Homo sapiens Rotatin (RTTN)

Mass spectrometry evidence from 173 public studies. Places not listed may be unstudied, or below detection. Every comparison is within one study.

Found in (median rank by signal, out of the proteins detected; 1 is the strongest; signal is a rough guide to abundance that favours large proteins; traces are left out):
- H1792 cells	no. 290 of 2900 (1 study)
- Ewing sarcoma xenograft tumors (Homo sapiens with Mus musculus)	no. 660 of 5600 (1 study)
- cultured cancer cells	no. 920 of 8300 (1 study)
- lentoid bodies	no. 1100 of 8700 (1 study)
- iPSC-derived cardiac cells	no. 1000 of 6800 (1 study)
- MNT-1 cells	no. 760 of 3600 (1 study)
- RPE1 cells	no. 710 of 3000 (2 studies, 500 to 920)
- NCI-H292 cells	no. 1000 of 6000 (1 study)
- MelJuso cells	no. 800 of 3400 (1 study)
- JeKo-1 cells	no. 1100 of 5500 (1 study)
- colon organoids	no. 880 of 3300 (1 study)
- GAMG cells	no. 1300 of 7400 (1 study)
- OCI-AML3 cells	no. 1200 of 5100 (2 studies, 350 to 2000)
- A549-ACE2 cells (Homo sapiens with Severe acute respiratory syndrome coronavirus 2)	no. 1300 of 5200 (1 study)
- A549-ACE2 cells	no. 1300 of 5100 (1 study)
- U-87 MG cells	no. 1600 of 7400 (1 study)
- BEAS-2B cells	no. 990 of 2600 (1 study)
- RS4;11 cells	no. 1500 of 5800 (1 study)
- SD-1 cells	no. 1500 of 5700 (1 study)
- OCI-AML2 cells	no. 1500 of 6100 (1 study)
- A549 cells (Homo sapiens with Influenza B virus)	no. 1400 of 5300 (1 study)
- MEL202 R625G-DEG cells	no. 1800 of 7900 (1 study)
- KG-1 cells	no. 1500 of 6000 (1 study)
- enteroids	no. 1600 of 6300 (1 study)
- HaCaT cells	no. 1400 of 5100 (2 studies, 950 to 1900)
- MOLT-16 cells	no. 1200 of 3400 (1 study)
- naive T cells	no. 1500 of 5400 (1 study)
- SET-2 cells	no. 1600 of 5900 (1 study)
- HEL92.1.7 cells	no. 1600 of 5800 (1 study)
- WM239A cells	no. 1800 of 7200 (1 study)
- gastric cancer cell lines	no. 1800 of 7500 (1 study)
- low-density neutrophils	no. 1200 of 3200 (1 study)
- NB4 cells	no. 1700 of 6000 (1 study)
- ML-2 cells	no. 1700 of 5800 (1 study)
- SaOS-2 cells	no. 1900 of 7000 (1 study)
- EOL-1 cells	no. 1700 of 5900 (1 study)
- hCMEC/D3 cells	no. 1300 of 3200 (1 study)
- memory T cells	no. 1700 of 5500 (1 study)
- MIA PaCa-2 cells	no. 1700 of 5200 (6 studies, 430 to 3300)
- PC-3 cells	no. 1900 of 6300 (4 studies, 1200 to 5400)
- Kasumi-1 cells	no. 1800 of 5900 (1 study)
- UT-7 cells	no. 1900 of 5900 (1 study)
- H1688 cells	no. 1200 of 2200 (1 study)
- VCaP cells	no. 2500 of 7100 (1 study)
- HSMM-C3 cells	no. 1900 of 4100 (1 study)
- 143B cells	no. 2000 of 4500 (1 study)
- iPSC-derived macrophages	no. 2500 of 7200 (2 studies, 1400 to 3600)
- dermal lymphatic endothelial cells	no. 2000 of 4600 (1 study)
- 2102Ep cells	no. 1700 of 3200 (1 study)
- SK-N-BE(2) cells	no. 2600 of 6800 (2 studies, 1300 to 3900)
- PNT1A cells	no. 2300 of 5300 (1 study)
- H4 cells	no. 2300 of 5100 (1 study)
- iPSC-derived neurons	no. 2500 of 6300 (2 studies, 680 to 4400)
- HEK293 cells	no. 2700 of 7000 (14 studies, middle half 1600 to 4100)
- PLB-985 cells	no. 2500 of 5900 (1 study)
- KG-1a cells	no. 2500 of 6000 (1 study)
- UPMD2 cells	no. 2000 of 3200 (1 study)
- iPSC-derived cardiomyocytes	no. 3300 of 8600 (2 studies, 2600 to 4000)
- ME-1 cells	no. 2700 of 5800 (1 study)
- embryoid bodies	no. 2500 of 4700 (1 study)
- ovarian tumor	no. 3100 of 7300 (1 study)
- SIG-M5 cells	no. 2800 of 5800 (1 study)
- NCI-H838 cells	no. 2000 of 3100 (1 study)
- HEK293T cells	no. 2800 of 5800 (6 studies, 1100 to 4600)
- iPSC-derived astrocytes	no. 2700 of 5200 (1 study)
- RH36 cells	no. 2400 of 4300 (1 study)
- PL-21 cells	no. 2800 of 5700 (1 study)
- MM.1S cells	no. 2900 of 6000 (2 studies, 610 to 5200)
- OCI-AML5 cells	no. 3000 of 5900 (1 study)
- MM6 cells	no. 3000 of 5900 (1 study)
- MOLT-4 cells	no. 3100 of 6100 (1 study)
- AsPC-1 cells	no. 3300 of 6700 (1 study)
- U-937 cells	no. 3300 of 6500 (2 studies, 1900 to 4800)
- cultured breast cell line	no. 3400 of 6900 (1 study)
- A549 cells (Homo sapiens with Influenza A virus)	no. 3500 of 7100 (2 studies, 990 to 6000)
- dermal microvascular endothelial cells	no. 3400 of 6700 (2 studies, 2700 to 4100)
- PeTa cells	no. 2500 of 3700 (1 study)
- D283 Med cells	no. 4200 of 9600 (1 study)
- blastocyst	no. 3200 of 5800 (1 study)
- Jurkat cells	no. 3700 of 7500 (5 studies, 1900 to 6100)
- HEK293 Flp-In cells	no. 4000 of 8400 (1 study)
- JJN-3 cells	no. 4000 of 8400 (1 study)
- MOLM-13 cells	no. 3800 of 7600 (2 studies, 1800 to 5800)
- 2-cell embryo	no. 3500 of 6100 (1 study)
- microglia	no. 3900 of 7200 (1 study)
- CD34+ hematopoietic stem/progenitor cells	no. 3800 of 7000 (1 study)
- LP-1 cells	no. 4200 of 8100 (1 study)
- neutrophils	no. 3300 of 5000 (1 study)
- TIG-3 cells	no. 3800 of 6700 (1 study)
- NALM-6 cells	no. 4200 of 8100 (1 study)
- U2OS cells	no. 4300 of 8300 (2 studies, 4100 to 4500)
- EBC-1 cells	no. 4000 of 7100 (1 study)
- LM2 cells	no. 4100 of 7400 (1 study)
- TEX cells	no. 3900 of 6800 (1 study)
- SCaBER cells	no. 3500 of 5400 (1 study)
- NCI-H929 cells	no. 4500 of 8500 (1 study)
- A549 cells	no. 4300 of 7800 (4 studies, 1500 to 6600)
- germinal vesicle oocytes	no. 3800 of 6000 (1 study)
- cervical squamous cell carcinoma cells	no. 3900 of 6300 (1 study)
- glioma stem cells	no. 4200 of 7000 (1 study)
- foreskin fibroblasts	no. 3800 of 5900 (2 studies, 1600 to 6000)
- HCT116 cells	no. 4100 of 6700 (9 studies, middle half 2600 to 5500)
- induced pluripotent stem cells	no. 4500 of 7900 (6 studies, 2200 to 5000)
- RD cells	no. 4500 of 7700 (2 studies, 1800 to 7200)
- Panc 10.05 cells	no. 3800 of 5500 (1 study)
- SH-SY5Y cells	no. 4500 of 7500 (7 studies, 1000 to 6400)
- KBM-7 cells	no. 4500 of 7500 (1 study)
- CD4+ T cells	no. 4700 of 7700 (1 study)
- SNU-C5 cells (Homo sapiens with Escherichia coli)	no. 5100 of 9100 (1 study)
- SNU-C5 cells	no. 4800 of 8000 (1 study)
- Flp-In 293 cells	no. 4800 of 7700 (1 study)
- OCI-Ly1 cells	no. 4800 of 7900 (1 study)
- HAP1 cells	no. 4600 of 7100 (5 studies, 3400 to 6400)
- MV4-11 cells	no. 5000 of 8400 (2 studies, 3400 to 6600)
- hTERT RPE-1 cells	no. 4700 of 7100 (1 study)
- SK-MEL-28 cells	no. 6000 of 11000 (1 study)
- embryonic stem cells	no. 5200 of 8100 (2 studies, 4700 to 5700)
- OPM-2 cells	no. 5200 of 8100 (1 study)
- LS180 cells	no. 6300 of 11000 (1 study)
- HFFF-TERT fibroblasts (Homo sapiens with Human betaherpesvirus 5)	no. 5400 of 7800 (1 study)
- HMC3 cells	no. 5500 of 8200 (1 study)
- lymphoma cell lines	no. 5800 of 9100 (1 study)
- 1321N1 cells	no. 6400 of 11000 (1 study)
- Mast97 cells	no. 5900 of 8700 (1 study)
- COR-L24 cells	no. 5900 of 8500 (1 study)
- NCI-H660 cells	no. 6400 of 9500 (1 study)
- MDA-MB-231 cells	no. 6500 of 9400 (1 study)
- Huh7 cells	no. 7300 of 11000 (1 study)

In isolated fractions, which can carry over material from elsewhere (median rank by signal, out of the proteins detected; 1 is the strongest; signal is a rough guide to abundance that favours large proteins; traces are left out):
- KE-37 cells, centrosomes	no. 300 of 3000 (1 study)
- HCT116 cells, nucleus	no. 1100 of 4700 (1 study)
- HEK293T cells, microsomes	no. 1300 of 6400 (1 study)

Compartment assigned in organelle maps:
- centrosome	HEK293 cells
- cytosol, including cytoskeleton	HCC827 cells

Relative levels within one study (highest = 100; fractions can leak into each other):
- BT-549 cells 100, HCC1569 cells 76, LCC2 cells 73, HCC70 cells 67, down to HCC1187 cells 49
- HCC38 cells 100, CAL-51 cells 83, HCC1143 cells 80, SUM149PT cells 61, down to MCF7 cells 44
- PANC-1 cells 100, MIA PaCa-2 cells 98, AsPC-1 cells 41, Panc 10.05 cells 22, down to SW1990 cells 6
- fractions of HEK293T cells: microsomes 100, whole 20, REEP5-positive ER membrane vesicles 14
- fractions of HEK293T cells: microsomes 100, whole 9, SEC61b-positive ER membrane vesicles 2

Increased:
- human acute myeloid leukaemia cells | TGS1 knockdown vs control shRNA | quantified only in TGS1 knockdown (n=3)
- primary B cells isolated from human peripheral blood and cultured | EBV infection (4 days) vs uninfected | 1.4× (n=3)
- primary B cells isolated from human peripheral blood and cultured | EBV infection (7 days) vs uninfected | 1.5× (n=3)
- primary B cells isolated from human peripheral blood and cultured | EBV infection (28 days) vs uninfected | 1.8× (n=3)
- human DLD-1 colorectal cancer cells | WEHI-092 (10 µM, 6 h) vs DMSO | 1.5× (n=5)
- human DLD-1 colorectal adenocarcinoma cells | WEHI-092 (6 h) vs DMSO | 1.5× (n=5)
- human HCT116 colorectal cancer cells | BRG1 knockout after 8 months vs early time point | 2.2× (n=2)
- early-stage non-small cell lung cancer tumours | large cell neuroendocrine carcinoma vs adenocarcinoma | 1.4× (n=10)
- human pluripotent stem cells differentiating into cerebral organoids | 4 days vs 0 min of differentiation | 1.8× (n=4)
- human pluripotent stem cells differentiating into cerebral organoids | 8 days vs 0 min of differentiation | 3.1× (n=4)
- human SW620 colorectal adenocarcinoma cells | Pladienolide B (1.5 nM, 48 h) vs untreated | 1.3× (n=3)
- human WaGa Merkel cell carcinoma cells | TA shRNA knockdown vs no knockdown, both with doxycycline for 9 days | 3.3× (n=3)

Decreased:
- human A549 lung adenocarcinoma cells | bleomycin (60 ug/mL, 72 h) vs DMSO control | 1.5× (n=5)
- human BT-20 breast cancer cells | CD44 siRNA knockdown vs control | 1.4× (n=3)
- cultured human cells | covalent PIN1 inhibitor CL41 vs DMSO | 1.4× (n=2)
- human HCC827 lung adenocarcinoma cells | gefitinib-resistant HCC827/GR vs parental HCC827 | quantified only in HCC827 parental (n=3)
- human HCT-116 colon cancer cells | CB039 (24 h) vs DMSO | 2.1× (n=4)
- human HCT-116 colon cancer cells | CB093 (24 h) vs DMSO | 1.7× (n=4)
- human HEK293 wild-type cells | hypoxia (1% O2, 1 week) vs normoxia (21% O2) | 1.7× (n=3)
- human HEK293T cells | chronic heat stress 39 °C for 1 day vs 37 °C, wild type | 1.6× (n=3)
- human HEK293T cells | chronic heat stress 39 °C for 4 days vs 37 °C, Hsp90β knockout | 1.6× (n=3)
- NP-40-insoluble fraction of human IMR90 lung fibroblasts | replicative senescent vs proliferative | 2.2× (n=4)
- NP-40-insoluble fraction of human IMR90 lung fibroblasts | replicative senescent vs proliferative, both ATP-supplemented | 2× (n=4)
- total lysate of human IMR90 lung fibroblasts | replicative senescent vs proliferative | 1.8× (n=4)
- proliferative early-passage human IMR90 lung fibroblasts | Inflachromene (5 days) vs untreated | quantified only in untreated (n=3)
- proliferative early-passage human IMR90 lung fibroblasts | DMAG-17 (3 days) vs untreated | 3.4× (n=3)
- proliferative early-passage human IMR90 lung fibroblasts | serum starvation (0.01% FBS, 1 day) vs complete medium | 3.6× (n=3)
- proliferative early-passage human IMR90 lung fibroblasts | hydrogen peroxide (2 h, lysed 24 h later) vs untreated | 1.8× (n=3)
- induced hepatocytes differentiated from human iPSCs in culture vs human induced pluripotent stem cells | induced hepatocytes vs iPSCs, both control | quantified only in iPSC control (n=5)
- H9 human embryonic stem cells differentiating into induced neurons by NGN2 induction | day 6 vs day 0 of neuronal differentiation | 1.6× (n=2)
- H9 human embryonic stem cells differentiating into induced neurons by NGN2 induction | day 8 vs day 0 of neuronal differentiation | 2.2× (n=2)
- H9 human embryonic stem cells differentiating into induced neurons by NGN2 induction | day 10 vs day 0 of neuronal differentiation | 2.5× (n=2)
- H9 human embryonic stem cells differentiating into induced neurons by NGN2 induction | day 12 vs day 0 of neuronal differentiation | 2.3× (n=2)
- human iPSC-derived cells carrying doxycycline-inducible NGN2, cultured feeder-free | day 7 of neuronal induction vs undifferentiated iPSCs | 2.8× (n=3)
- human iPSC-derived cells carrying doxycycline-inducible NGN2, cultured feeder-free | day 14 of neuronal induction vs undifferentiated iPSCs | 1.6× (n=3)
- human iPSC-derived endothelial cells vs human induced pluripotent stem cells | iPSC-derived endothelial cells (day 21) vs undifferentiated iPSCs | 3.8× (n=3)
- human induced pluripotent stem cells differentiated into keratinocytes in culture | day 17 of differentiation vs day 0 | 2.2× (n=5)
- human KOLF2.1J iPSCs differentiated into neurons in culture | day 7 of neuronal differentiation vs undifferentiated iPSCs | 1.6× (n=5)
- human KOLF2.1J iPSCs differentiated into neurons in culture | day 10 of neuronal differentiation vs undifferentiated iPSCs | 2.1× (n=5)
- human KOLF2.1J iPSCs differentiated into neurons in culture | day 14 of neuronal differentiation vs undifferentiated iPSCs | 1.7× (n=5)
- human KOLF2.1J iPSCs differentiated into neurons in culture | day 21 of neuronal differentiation vs undifferentiated iPSCs | 2.5× (n=5)
- human Ff-I01 iPSCs differentiated into hepatocyte-like cells in 2D culture | day 7 of differentiation vs day 0 iPSCs | 1.4× (n=3)
- human Ff-I01 iPSCs differentiated into hepatocyte-like cells in 2D culture | day 9 of differentiation vs day 0 iPSCs | 1.4× (n=3)
- human Ff-I01 iPSCs differentiated into hepatocyte-like cells in 2D culture | day 11 of differentiation vs day 0 iPSCs | 1.6× (n=3)
- human Ff-I01 iPSCs differentiated into hepatocyte-like cells in 2D culture | day 13 of differentiation vs day 0 iPSCs | 1.8× (n=3)
- human PANC-1 pancreatic cancer cells | RMC-7977 (168 h) vs DMSO | 1.9× (n=3)
- human ReNcell neural stem cells differentiated into neurons | day 3 vs day 0 of neuronal induction, 2D culture | 1.9× (n=2)
- human ReNcell neural stem cells differentiated into neurons | day 8 vs day 0 of neuronal induction, 2D culture | 2.4× (n=2)
- human ReNcell neural stem cells differentiated into neurons | day 18 vs day 0 of neuronal induction, 2D culture | 1.9× (n=2)
- human SEM B-cell acute lymphoblastic leukemia cells carrying an auxin-inducible degron on CTCF | CTCF degradation by IAA (48 h) vs untreated | 1.3× (n=3)

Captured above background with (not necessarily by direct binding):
- anti-FLAG pull-downs from human BT-16 atypical teratoid rhabdoid tumor cells | 3xFLAG-AMBRA1 pull-down vs 3xFLAG alone | quantified only in BT16 AMBRA1 (n=5)
- streptavidin pull-downs of BioID-labelled proteins from human Flp-In T-REx 293 cells | RPAP3 BioID vs EGFP BioID, with FBS | 2.5× (n=3)
- streptavidin pull-downs of biotinylated proteins from human HEK293T cells | N-terminal BirA-PAX3-FOXO1 proximity labelling vs BirA alone | quantified only in N-BirA PAX3-FOXO1 (n=4)
- streptavidin pull-downs from human HEK293T (Flp-In T-REx 293) cells with tetracycline-induced expression of the biotin ligase BirA*, grown with biotin | PSMC2-BirA* pull-down vs BirA* alone | 5.1× (n=4)
- anti-FLAG pull-downs from human HEK293T cells | FLAG-USP19 pull-down vs FLAG-MXRA8 pull-down | 2.5× (n=4)
- RNA-binding protein pull-downs from human Jurkat T cells co-incubated with EVs from RBE cells | EV RNA-tagged pull-down vs control, 3 h co-incubation | quantified only in EV RNA 3 h (n=3)
- RNA-binding protein pull-downs from human Jurkat T cells co-incubated with EVs from RBE cells | EV RNA-tagged pull-down vs control, 5 h co-incubation | quantified only in EV RNA 5 h (n=3)
- APEX2 proximity-labelling streptavidin pull-downs from human U2OS Flp-In T-REx cells expressing mitochondria-anchored FRB-FIS1 | APEX2-ULK1 wild type vs APEX2 alone, both tethered to mitochondria | 3.3× (n=3)

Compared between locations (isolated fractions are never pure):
- Homo sapiens cultured cells | nucleus vs cytoplasm in mock-infected cells | 3.9× higher (n=4)
- human HEK293T cells expressing cleavable epitope-tagged REEP5 | microsomes vs cell lysate | 4.8× higher (n=3)
- human neural stem cells | nucleus vs whole cell input | 1.7× higher (n=4)

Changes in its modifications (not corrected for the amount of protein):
- S310 phosphorylation (Q86VV8): human cardiac myocytes (HCM) in culture | 10% serum (10 min) vs untreated | 63× lower (n=4)
- S310 phosphorylation (Q86VV8): human HaCaT cells | 10% serum (10 min) vs untreated | 2.1× lower (n=4)
- S310 phosphorylation (Q86VV8): human ML-1 cells | 10% serum (10 min) vs untreated | 53× lower (n=4)